Pseudomonas aeruginosa PA2668 (Uncharacterized protein)

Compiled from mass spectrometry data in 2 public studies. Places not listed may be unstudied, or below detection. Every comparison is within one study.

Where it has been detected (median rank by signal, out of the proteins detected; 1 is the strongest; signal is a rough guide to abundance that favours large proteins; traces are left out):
  cultured cells  #2000 of 4100 (1 study)

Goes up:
  hydrogen peroxide (2 h) vs untreated 2 h control — Pseudomonas aeruginosa clinical isolate LESB58 grown in cation-adjusted Mueller-Hinton broth — 3.9x (n=4)

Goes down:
  carbenicillin (4 h) vs untreated 4 h control — Pseudomonas aeruginosa clinical isolate LESB58 grown in cation-adjusted Mueller-Hinton broth — 2.6x (n=4)